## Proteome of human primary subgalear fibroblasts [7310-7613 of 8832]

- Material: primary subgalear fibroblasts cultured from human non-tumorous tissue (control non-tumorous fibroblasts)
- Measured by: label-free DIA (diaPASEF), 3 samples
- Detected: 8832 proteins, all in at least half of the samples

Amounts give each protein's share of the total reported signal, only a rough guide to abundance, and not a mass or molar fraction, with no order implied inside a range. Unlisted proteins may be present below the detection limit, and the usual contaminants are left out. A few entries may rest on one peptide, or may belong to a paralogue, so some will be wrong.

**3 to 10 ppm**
{"Gene": "ABCA5", "Protein": "Cholesterol transporter ABCA5"}
{"Gene": "ABCA9", "Protein": "ATP-binding cassette sub-family A member 9"}
{"Gene": "ABTB2", "Protein": "Ankyrin repeat and BTB/POZ domain-containing protein 2"}
{"Gene": "ACCS", "Protein": "1-aminocyclopropane-1-carboxylate synthase-like protein 1"}
{"Gene": "ACKR3", "Protein": "Atypical chemokine receptor 3"}
{"Gene": "ADARB1", "Protein": "Double-stranded RNA-specific editase 1"}
{"Gene": "AKNA", "Protein": "Microtubule organization protein AKNA"}
{"Gene": "ALDH1A1", "Protein": "Aldehyde dehydrogenase 1A1"}
{"Gene": "ALG10/ALG10B", "Protein": "Dol-P-Glc:Glc(2)Man(9)GlcNAc(2)-PP-Dol alpha-1,2-glucosyltransferase"}
{"Gene": "AMOTL2", "Protein": "Angiomotin-like protein 2"}
{"Gene": "AMZ2", "Protein": "Archaemetzincin-2"}
{"Gene": "ANKS6", "Protein": "Ankyrin repeat and SAM domain-containing protein 6"}
{"Gene": "ARHGDIB", "Protein": "Rho GDP-dissociation inhibitor 2"}
{"Gene": "ARHGEF37", "Protein": "Rho guanine nucleotide exchange factor 37"}
{"Gene": "ARID4A", "Protein": "AT-rich interactive domain-containing protein 4A"}
{"Gene": "ARL4D", "Protein": "ADP-ribosylation factor-like protein 4D"}
{"Gene": "ARRB2", "Protein": "Beta-arrestin-2"}
{"Gene": "ARSL", "Protein": "Arylsulfatase L"}
{"Gene": "ARV1", "Protein": "Protein ARV1"}
{"Gene": "ASB8", "Protein": "Ankyrin repeat and SOCS box protein 8"}
{"Gene": "ATF2", "Protein": "Cyclic AMP-dependent transcription factor ATF-2"}
{"Gene": "ATG14", "Protein": "Beclin 1-associated autophagy-related key regulator"}
{"Gene": "BAG4", "Protein": "BAG family molecular chaperone regulator 4"}
{"Gene": "BARGIN", "Protein": "Bargin"}
{"Gene": "BTN3A2", "Protein": "Butyrophilin subfamily 3 member A2"}
{"Gene": "BUD23", "Protein": "18S rRNA (guanine-N(7))-methyltransferase"}
{"Gene": "C19orf47", "Protein": "Uncharacterized protein C19orf47"}
{"Gene": "C1QTNF3", "Protein": "Complement C1q tumor necrosis factor-related protein 3"}
{"Gene": "C6orf47", "Protein": "Uncharacterized protein C6orf47"}
{"Gene": "C6orf89", "Protein": "Bombesin receptor-activated protein C6orf89"}
{"Gene": "CACHD1", "Protein": "VWFA and cache domain-containing protein 1"}
{"Gene": "CALCRL", "Protein": "Calcitonin gene-related peptide type 1 receptor"}
{"Gene": "CBX8", "Protein": "Chromobox protein homolog 8"}
{"Gene": "CCDC102A", "Protein": "Coiled-coil domain-containing protein 102A"}
{"Gene": "CCDC183", "Protein": "Coiled-coil domain-containing protein 183"}
{"Gene": "CCDC9B", "Protein": "Coiled-coil domain-containing protein 9B"}
{"Gene": "CCNL1", "Protein": "Cyclin-L1"}
{"Gene": "CD302", "Protein": "CD302 antigen"}
{"Gene": "CDCP1", "Protein": "CUB domain-containing protein 1"}
{"Gene": "CDK14", "Protein": "Cyclin-dependent kinase 14"}
{"Gene": "CDS1", "Protein": "Phosphatidate cytidylyltransferase 1"}
{"Gene": "CFD", "Protein": "Complement factor D"}
{"Gene": "CHCHD5", "Protein": "Coiled-coil-helix-coiled-coil-helix domain-containing protein 5"}
{"Gene": "CHD1", "Protein": "Chromodomain-helicase-DNA-binding protein 1"}
{"Gene": "CIR1", "Protein": "Corepressor interacting with RBPJ 1"}
{"Gene": "CLYBL", "Protein": "Citramalyl-CoA lyase, mitochondrial"}
{"Gene": "COMTD1", "Protein": "Catechol O-methyltransferase domain-containing protein 1"}
{"Gene": "COX17", "Protein": "Cytochrome c oxidase copper chaperone"}
{"Gene": "CPAMD8", "Protein": "C3 and PZP-like alpha-2-macroglobulin domain-containing protein 8"}
{"Gene": "CSF1", "Protein": "Macrophage colony-stimulating factor 1"}
{"Gene": "CTNNAL1", "Protein": "Alpha-catulin"}
{"Gene": "CTU1", "Protein": "Cytoplasmic tRNA 2-thiolation protein 1"}
{"Gene": "CXXC1", "Protein": "CXXC-type zinc finger protein 1"}
{"Gene": "CYP4V2", "Protein": "Cytochrome P450 4V2"}
{"Gene": "DACT3", "Protein": "Dapper homolog 3"}
{"Gene": "DAPK2", "Protein": "Death-associated protein kinase 2"}
{"Gene": "DCUN1D5", "Protein": "DCN1-like protein 5"}
{"Gene": "DDX55", "Protein": "ATP-dependent RNA helicase DDX55"}
{"Gene": "DHPS", "Protein": "Deoxyhypusine synthase"}
{"Gene": "DHRS11", "Protein": "Dehydrogenase/reductase SDR family member 11"}
{"Gene": "DHX34", "Protein": "Probable ATP-dependent RNA helicase DHX34"}
{"Gene": "DNTTIP1", "Protein": "Deoxynucleotidyltransferase terminal-interacting protein 1"}
{"Gene": "DPY19L4", "Protein": "Probable C-mannosyltransferase DPY19L4"}
{"Gene": "DTNB", "Protein": "Dystrobrevin beta"}
{"Gene": "DTX3", "Protein": "Probable E3 ubiquitin-protein ligase DTX3"}
{"Gene": "DYNC2I1", "Protein": "Cytoplasmic dynein 2 intermediate chain 1"}
{"Gene": "DYSF", "Protein": "Dysferlin"}
{"Gene": "E2F4", "Protein": "Transcription factor E2F4"}
{"Gene": "ECM2", "Protein": "Extracellular matrix protein 2"}
{"Gene": "EFNA5", "Protein": "Ephrin-A5"}
{"Gene": "EHMT1", "Protein": "Histone-lysine N-methyltransferase EHMT1"}
{"Gene": "EIF4EBP2", "Protein": "Eukaryotic translation initiation factor 4E-binding protein 2"}
{"Gene": "EMC10", "Protein": "ER membrane protein complex subunit 10"}
{"Gene": "EMSY", "Protein": "BRCA2-interacting transcriptional repressor EMSY"}
{"Gene": "ENPP5", "Protein": "Ectonucleotide pyrophosphatase/phosphodiesterase family member 5"}
{"Gene": "EPHA4", "Protein": "Ephrin type-A receptor 4"}
{"Gene": "ERI1", "Protein": "3'-5' exoribonuclease 1"}
{"Gene": "ERVK3-1", "Protein": "Endogenous retrovirus group K3 member 1"}
{"Gene": "EVI2B", "Protein": "Protein EVI2B"}
{"Gene": "FAM171B", "Protein": "Protein FAM171B"}
{"Gene": "FAM76A", "Protein": "Protein FAM76A"}
{"Gene": "FAN1", "Protein": "Fanconi-associated nuclease 1"}
{"Gene": "FBXL15", "Protein": "F-box/LRR-repeat protein 15"}
{"Gene": "FNIP1", "Protein": "Folliculin-interacting protein 1"}
{"Gene": "FOXJ2", "Protein": "Forkhead box protein J2"}
{"Gene": "FOXO3", "Protein": "Forkhead box protein O3"}
{"Gene": "FSAF1", "Protein": "40S small subunit processome assembly factor 1"}
{"Gene": "GAS2L1", "Protein": "GAS2-like protein 1"}
{"Gene": "GCAT", "Protein": "2-amino-3-ketobutyrate coenzyme A ligase, mitochondrial"}
{"Gene": "GCNT4", "Protein": "Beta-1,3-galactosyl-O-glycosyl-glycoprotein beta-1,6-N-acetylglucosaminyltransferase 4"}
{"Gene": "GDPD1", "Protein": "Lysophospholipase D GDPD1"}
{"Gene": "GEMIN8", "Protein": "Gem-associated protein 8"}
{"Gene": "GGNBP2", "Protein": "Gametogenetin-binding protein 2"}
{"Gene": "GLI3", "Protein": "Transcriptional activator GLI3"}
{"Gene": "GNG11", "Protein": "Guanine nucleotide-binding protein G(I)/G(S)/G(O) subunit gamma-11"}
{"Gene": "GON4L", "Protein": "GON-4-like protein"}
{"Gene": "GPATCH11", "Protein": "G patch domain-containing protein 11"}
{"Gene": "GPR180", "Protein": "Integral membrane protein GPR180"}
{"Gene": "GPRIN1", "Protein": "G protein-regulated inducer of neurite outgrowth 1"}
{"Gene": "GPT2", "Protein": "Alanine aminotransferase 2"}
{"Gene": "GRK6", "Protein": "G protein-coupled receptor kinase 6"}
{"Gene": "HBP1", "Protein": "HMG box-containing protein 1"}
{"Gene": "HMGCR", "Protein": "3-hydroxy-3-methylglutaryl-coenzyme A reductase"}
{"Gene": "HPSE", "Protein": "Heparanase"}
{"Gene": "HSCB", "Protein": "Iron-sulfur cluster co-chaperone protein HscB"}
{"Gene": "HSF2", "Protein": "Heat shock factor protein 2"}
{"Gene": "HSPBAP1", "Protein": "HSPB1-associated protein 1"}
{"Gene": "HTD2", "Protein": "Hydroxyacyl-thioester dehydratase type 2, mitochondrial"}
{"Gene": "IFT22", "Protein": "Intraflagellar transport protein 22 homolog"}
{"Gene": "IFT57", "Protein": "Intraflagellar transport protein 57 homolog"}
{"Gene": "IL10RB", "Protein": "Interleukin-10 receptor subunit beta"}
{"Gene": "ISCA1", "Protein": "Iron-sulfur cluster assembly 1 homolog, mitochondrial"}
{"Gene": "ITPKC", "Protein": "Inositol-trisphosphate 3-kinase C"}
{"Gene": "KANSL2", "Protein": "KAT8 regulatory NSL complex subunit 2"}
{"Gene": "KAT6A", "Protein": "Histone acetyltransferase KAT6A"}
{"Gene": "KCTD5", "Protein": "BTB/POZ domain-containing protein KCTD5"}
{"Gene": "KLHL21", "Protein": "Kelch-like protein 21"}
{"Gene": "KLHL26", "Protein": "Kelch-like protein 26"}
{"Gene": "KLHL5", "Protein": "Kelch-like protein 5"}
{"Gene": "LENG8", "Protein": "Leukocyte receptor cluster member 8"}
{"Gene": "LIMK1", "Protein": "LIM domain kinase 1"}
{"Gene": "LIN54", "Protein": "Protein lin-54 homolog"}
{"Gene": "LPIN3", "Protein": "Phosphatidate phosphatase LPIN3"}
{"Gene": "LRCH2", "Protein": "Leucine-rich repeat and calponin homology domain-containing protein 2"}
{"Gene": "LRP12", "Protein": "Low-density lipoprotein receptor-related protein 12"}
{"Gene": "LRRC17", "Protein": "Leucine-rich repeat-containing protein 17"}
{"Gene": "LURAP1L", "Protein": "Leucine rich adaptor protein 1-like"}
{"Gene": "LYRM9", "Protein": "LYR motif-containing protein 9"}
{"Gene": "LYSMD1", "Protein": "LysM and putative peptidoglycan-binding domain-containing protein 1"}
{"Gene": "LYSMD3", "Protein": "LysM and putative peptidoglycan-binding domain-containing protein 3"}
{"Gene": "MAU2", "Protein": "MAU2 chromatid cohesion factor homolog"}
{"Gene": "MB21D2", "Protein": "Nucleotidyltransferase MB21D2"}
{"Gene": "MBD3", "Protein": "Methyl-CpG-binding domain protein 3"}
{"Gene": "MBLAC1", "Protein": "Metallo-beta-lactamase domain-containing protein 1"}
{"Gene": "MCL1", "Protein": "Induced myeloid leukemia cell differentiation protein Mcl-1"}
{"Gene": "MED10", "Protein": "Mediator of RNA polymerase II transcription subunit 10"}
{"Gene": "MED13L", "Protein": "Mediator of RNA polymerase II transcription subunit 13-like"}
{"Gene": "MED6", "Protein": "Mediator of RNA polymerase II transcription subunit 6"}
{"Gene": "MED7", "Protein": "Mediator of RNA polymerase II transcription subunit 7"}
{"Gene": "MEF2C", "Protein": "Myocyte-specific enhancer factor 2C"}
{"Gene": "MEGF8", "Protein": "Multiple epidermal growth factor-like domains protein 8"}
{"Gene": "MEX3D", "Protein": "RNA-binding protein MEX3D"}
{"Gene": "MKNK2", "Protein": "MAP kinase-interacting serine/threonine-protein kinase 2"}
{"Gene": "MKS1", "Protein": "Tectonic-like complex member MKS1"}
{"Gene": "MMACHC", "Protein": "Cyanocobalamin reductase / alkylcobalamin dealkylase"}
{"Gene": "MPP2", "Protein": "MAGUK p55 subfamily member 2"}
{"Gene": "MPV17L2", "Protein": "Mpv17-like protein 2"}
{"Gene": "MREG", "Protein": "Melanoregulin"}
{"Gene": "MTBP", "Protein": "Mdm2-binding protein"}
{"Gene": "MTMR8", "Protein": "Phosphatidylinositol-3,5-bisphosphate 3-phosphatase MTMR8"}
{"Gene": "NAAA", "Protein": "N-acylethanolamine-hydrolyzing acid amidase"}
{"Gene": "NCR3LG1", "Protein": "Natural cytotoxicity triggering receptor 3 ligand 1"}
{"Gene": "NDC80", "Protein": "Kinetochore protein NDC80 homolog"}
{"Gene": "NECTIN1", "Protein": "Nectin-1"}
{"Gene": "NEFL", "Protein": "Neurofilament light polypeptide"}
{"Gene": "NEK3", "Protein": "Serine/threonine-protein kinase Nek3"}
{"Gene": "NFE2L1", "Protein": "Endoplasmic reticulum membrane sensor NFE2L1"}
{"Gene": "NFIL3", "Protein": "Nuclear factor interleukin-3-regulated protein"}
{"Gene": "NINJ1", "Protein": "Ninjurin-1"}
{"Gene": "NIPA1", "Protein": "Magnesium transporter NIPA1"}
{"Gene": "NLGN1", "Protein": "Neuroligin-1"}
{"Gene": "NLRP6", "Protein": "NACHT, LRR and PYD domains-containing protein 6"}
{"Gene": "NPDC1", "Protein": "Neural proliferation differentiation and control protein 1"}
{"Gene": "NR2C2", "Protein": "Nuclear receptor subfamily 2 group C member 2"}
{"Gene": "NXT1", "Protein": "NTF2-related export protein 1"}
{"Gene": "OARD1", "Protein": "ADP-ribose glycohydrolase OARD1"}
{"Gene": "OGFRL1", "Protein": "Opioid growth factor receptor-like protein 1"}
{"Gene": "ORC2", "Protein": "Origin recognition complex subunit 2"}
{"Gene": "OXNAD1", "Protein": "Oxidoreductase NAD-binding domain-containing protein 1"}
{"Gene": "P3H2", "Protein": "Prolyl 3-hydroxylase 2"}
{"Gene": "P4HA3", "Protein": "Prolyl 4-hydroxylase subunit alpha-3"}
{"Gene": "PAN2", "Protein": "PAN2-PAN3 deadenylation complex catalytic subunit PAN2"}
{"Gene": "PANK3", "Protein": "Pantothenate kinase 3"}
{"Gene": "PARD6G", "Protein": "Partitioning defective 6 homolog gamma"}
{"Gene": "PCDHGA2", "Protein": "Protocadherin gamma-A2"}
{"Gene": "PDGFD", "Protein": "Platelet-derived growth factor D"}
{"Gene": "PHC2", "Protein": "Polyhomeotic-like protein 2"}
{"Gene": "PHETA2", "Protein": "Sesquipedalian-2"}
{"Gene": "PHF10", "Protein": "PHD finger protein 10"}
{"Gene": "PHLDA2", "Protein": "Pleckstrin homology-like domain family A member 2"}
{"Gene": "PIAS3", "Protein": "E3 SUMO-protein ligase PIAS3"}
{"Gene": "PJA1", "Protein": "E3 ubiquitin-protein ligase Praja-1"}
{"Gene": "PKD1", "Protein": "Polycystin-1"}
{"Gene": "PLAT", "Protein": "Tissue-type plasminogen activator"}
{"Gene": "PLPPR4", "Protein": "Phospholipid phosphatase-related protein type 4"}
{"Gene": "PLXNB3", "Protein": "Plexin-B3"}
{"Gene": "POLE3", "Protein": "DNA polymerase epsilon subunit 3"}
{"Gene": "POLR3E", "Protein": "DNA-directed RNA polymerase III subunit RPC5"}
{"Gene": "PPP1R14A", "Protein": "Protein phosphatase 1 regulatory subunit 14A"}
{"Gene": "PPP1R14C", "Protein": "Protein phosphatase 1 regulatory subunit 14C"}
{"Gene": "PPP2R3A", "Protein": "Serine/threonine-protein phosphatase 2A regulatory subunit B'' subunit alpha"}
{"Gene": "PPTC7", "Protein": "Protein phosphatase PTC7 homolog"}
{"Gene": "PROS1", "Protein": "Vitamin K-dependent protein S"}
{"Gene": "PRR5L", "Protein": "Proline-rich protein 5-like"}
{"Gene": "RAB39B", "Protein": "Ras-related protein Rab-39B"}
{"Gene": "RALGAPA2", "Protein": "Ral GTPase-activating protein subunit alpha-2"}
{"Gene": "RCBTB1", "Protein": "RCC1 and BTB domain-containing protein 1"}
{"Gene": "RCHY1", "Protein": "RING finger and CHY zinc finger domain-containing protein 1"}
{"Gene": "REL", "Protein": "Proto-oncogene c-Rel"}
{"Gene": "RERE", "Protein": "Arginine-glutamic acid dipeptide repeats protein"}
{"Gene": "RETREG1", "Protein": "Reticulophagy regulator 1"}
{"Gene": "RFXANK", "Protein": "DNA-binding protein RFXANK"}
{"Gene": "RHOD", "Protein": "Rho-related GTP-binding protein RhoD"}
{"Gene": "RHOJ", "Protein": "Rho-related GTP-binding protein RhoJ"}
{"Gene": "RIPOR2", "Protein": "Rho family-interacting cell polarization regulator 2"}
{"Gene": "RNF115", "Protein": "E3 ubiquitin-protein ligase RNF115"}
{"Gene": "RNF169", "Protein": "E3 ubiquitin-protein ligase RNF169"}
{"Gene": "RPP25L", "Protein": "Ribonuclease P protein subunit p25-like protein"}
{"Gene": "RSAD1", "Protein": "Radical S-adenosyl methionine domain-containing protein 1, mitochondrial"}
{"Gene": "RXRA", "Protein": "Retinoic acid receptor RXR-alpha"}
{"Gene": "RXRB", "Protein": "Retinoic acid receptor RXR-beta"}
{"Gene": "SAAL1", "Protein": "Protein SAAL1"}
{"Gene": "SAMD8", "Protein": "Sphingomyelin synthase-related protein 1"}
{"Gene": "SAP30", "Protein": "Histone deacetylase complex subunit SAP30"}
{"Gene": "SDC3", "Protein": "Syndecan-3"}
{"Gene": "SDCBP2", "Protein": "Syntenin-2"}
{"Gene": "SDCCAG8", "Protein": "Serologically defined colon cancer antigen 8"}
{"Gene": "SERGEF", "Protein": "Secretion-regulating guanine nucleotide exchange factor"}
{"Gene": "SH2B3", "Protein": "SH2B adapter protein 3"}
{"Gene": "SHC3", "Protein": "SHC-transforming protein 3"}
{"Gene": "SIAH1", "Protein": "E3 ubiquitin-protein ligase SIAH1"}
{"Gene": "SLC20A1", "Protein": "Sodium-dependent phosphate transporter 1"}
{"Gene": "SLC25A14", "Protein": "Brain mitochondrial carrier protein 1"}
{"Gene": "SLC25A26", "Protein": "Mitochondrial S-adenosylmethionine carrier protein"}
{"Gene": "SLC25A29", "Protein": "Mitochondrial basic amino acids transporter"}
{"Gene": "SLC2A12", "Protein": "Solute carrier family 2, facilitated glucose transporter member 12"}
{"Gene": "SLC43A2", "Protein": "Large neutral amino acids transporter small subunit 4"}
{"Gene": "SLC66A2", "Protein": "Solute carrier family 66 member 2"}
{"Gene": "SLC7A6OS", "Protein": "Probable RNA polymerase II nuclear localization protein SLC7A6OS"}
{"Gene": "SMARCD1", "Protein": "SWI/SNF-related matrix-associated actin-dependent regulator of chromatin subfamily D member 1"}
{"Gene": "SMG5", "Protein": "Nonsense-mediated mRNA decay factor SMG5"}
{"Gene": "SNAPC4", "Protein": "snRNA-activating protein complex subunit 4"}
{"Gene": "SP1", "Protein": "Transcription factor Sp1"}
{"Gene": "SP3", "Protein": "Transcription factor Sp3"}
{"Gene": "SPEN", "Protein": "Msx2-interacting protein"}
{"Gene": "SPRED2", "Protein": "Sprouty-related, EVH1 domain-containing protein 2"}
{"Gene": "SREBF1", "Protein": "Sterol regulatory element-binding protein 1"}
{"Gene": "SREBF2", "Protein": "Sterol regulatory element-binding protein 2"}
{"Gene": "SSBP2", "Protein": "Single-stranded DNA-binding protein 2"}
{"Gene": "SSC5D", "Protein": "Soluble scavenger receptor cysteine-rich domain-containing protein SSC5D"}
{"Gene": "SSX2IP", "Protein": "Afadin- and alpha-actinin-binding protein"}
{"Gene": "ST3GAL4", "Protein": "CMP-N-acetylneuraminate-beta-galactosamide-alpha-2,3-sialyltransferase 4"}
{"Gene": "STEEP1", "Protein": "STING ER exit protein"}
{"Gene": "STIM2", "Protein": "Stromal interaction molecule 2"}
{"Gene": "SUPT3H", "Protein": "Transcription initiation protein SPT3 homolog"}
{"Gene": "SUZ12", "Protein": "Polycomb protein SUZ12"}
{"Gene": "TAF10", "Protein": "Transcription initiation factor TFIID subunit 10"}
{"Gene": "TARBP2", "Protein": "RISC-loading complex subunit TARBP2"}
{"Gene": "TCN2", "Protein": "Transcobalamin-2"}
{"Gene": "TCP11L2", "Protein": "T-complex protein 11-like protein 2"}
{"Gene": "TCTN2", "Protein": "Tectonic-2"}
{"Gene": "TDP1", "Protein": "Tyrosyl-DNA phosphodiesterase 1"}
{"Gene": "TENT4B", "Protein": "Terminal nucleotidyltransferase 4B"}
{"Gene": "TGFB2", "Protein": "Transforming growth factor beta-2 proprotein"}
{"Gene": "THOC7", "Protein": "THO complex subunit 7"}
{"Gene": "THSD4", "Protein": "Thrombospondin type-1 domain-containing protein 4"}
{"Gene": "TM2D3", "Protein": "TM2 domain-containing protein 3"}
{"Gene": "TMCC1", "Protein": "Transmembrane and coiled-coil domains protein 1"}
{"Gene": "TMEM106C", "Protein": "Transmembrane protein 106C"}
{"Gene": "TMEM35B", "Protein": "Transmembrane protein 35B"}
{"Gene": "TMEM67", "Protein": "Meckelin"}
{"Gene": "TNFAIP1", "Protein": "BTB/POZ domain-containing adapter for CUL3-mediated RhoA degradation protein 2"}
{"Gene": "TOGARAM1", "Protein": "TOG array regulator of axonemal microtubules protein 1"}
{"Gene": "TOX", "Protein": "Thymocyte selection-associated high mobility group box protein TOX"}
{"Gene": "TPRN", "Protein": "Taperin"}
{"Gene": "TRAF1", "Protein": "TNF receptor-associated factor 1"}
{"Gene": "TRAF3IP2", "Protein": "E3 ubiquitin ligase TRAF3IP2"}
{"Gene": "TRAK2", "Protein": "Trafficking kinesin-binding protein 2"}
{"Gene": "TRIM24", "Protein": "Transcription intermediary factor 1-alpha"}
{"Gene": "TRPT1", "Protein": "tRNA 2'-phosphotransferase 1"}
{"Gene": "TSPAN5", "Protein": "Tetraspanin-5"}
{"Gene": "TSR3", "Protein": "18S rRNA aminocarboxypropyltransferase"}
{"Gene": "TTC3", "Protein": "E3 ubiquitin-protein ligase TTC3"}
{"Gene": "TYSND1", "Protein": "Peroxisomal leader peptide-processing protease"}
{"Gene": "ULBP3", "Protein": "UL16-binding protein 3"}
{"Gene": "UPF3A", "Protein": "Regulator of nonsense transcripts 3A"}
{"Gene": "UQCC4", "Protein": "Ubiquinol-cytochrome c reductase complex assembly factor 4"}
{"Gene": "USP33", "Protein": "Ubiquitin carboxyl-terminal hydrolase 33"}
{"Gene": "VSIR", "Protein": "V-type immunoglobulin domain-containing suppressor of T-cell activation"}
{"Gene": "WAC", "Protein": "WW domain-containing adapter protein with coiled-coil"}
{"Gene": "WASF3", "Protein": "Actin-binding protein WASF3"}
{"Gene": "WDR53", "Protein": "WD repeat-containing protein 53"}
{"Gene": "WEE1", "Protein": "Wee1-like protein kinase"}
{"Gene": "WNT5A", "Protein": "Protein Wnt-5a"}
{"Gene": "YJU2", "Protein": "Splicing factor YJU2"}
{"Gene": "ZBTB1", "Protein": "Zinc finger and BTB domain-containing protein 1"}
{"Gene": "ZBTB12", "Protein": "Zinc finger and BTB domain-containing protein 12"}
{"Gene": "ZCCHC14", "Protein": "Zinc finger CCHC domain-containing protein 14"}
{"Gene": "ZDHHC12", "Protein": "Palmitoyltransferase ZDHHC12"}
{"Gene": "ZDHHC18", "Protein": "Palmitoyltransferase ZDHHC18"}
{"Gene": "ZDHHC3", "Protein": "Palmitoyltransferase ZDHHC3"}
{"Gene": "ZDHHC8", "Protein": "Palmitoyltransferase ZDHHC8"}
{"Gene": "ZDHHC9", "Protein": "Palmitoyltransferase ZDHHC9"}
{"Gene": "ZFAND6", "Protein": "AN1-type zinc finger protein 6"}
{"Gene": "ZFYVE9", "Protein": "Zinc finger FYVE domain-containing protein 9"}
{"Gene": "ZKSCAN1", "Protein": "Zinc finger protein with KRAB and SCAN domains 1"}
{"Gene": "ZNF121", "Protein": "Zinc finger protein 121"}
{"Gene": "ZNF316", "Protein": "Zinc finger protein 316"}
{"Gene": "ZNF385A", "Protein": "Zinc finger protein 385A"}
{"Gene": "ZNF451", "Protein": "E3 SUMO-protein ligase ZNF451"}
{"Gene": "ZNF593", "Protein": "Zinc finger protein 593"}
{"Gene": "ZNF629", "Protein": "Zinc finger protein 629"}
{"Gene": "ZNF800", "Protein": "Zinc finger protein 800"}
{"Gene": "ZNF888", "Protein": "Zinc finger protein 888"}